**Clostridioides difficile Glyoxalase (CD630_36100)**

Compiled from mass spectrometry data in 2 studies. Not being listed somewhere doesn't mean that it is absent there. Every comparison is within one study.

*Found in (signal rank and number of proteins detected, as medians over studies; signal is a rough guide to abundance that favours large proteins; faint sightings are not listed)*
cultured cells; no. 1100 of 1900 (1 study)

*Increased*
spores of Clostridioides difficile 630 vs vegetative cells of Clostridioides difficile 630 grown in culture | spores vs vegetative cells | 7.1x (n=3)

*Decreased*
Clostridioides difficile 630 grown anaerobically in mGAM medium | co-culture with Agathobacter rectalis vs mono-culture | 2x (n=4)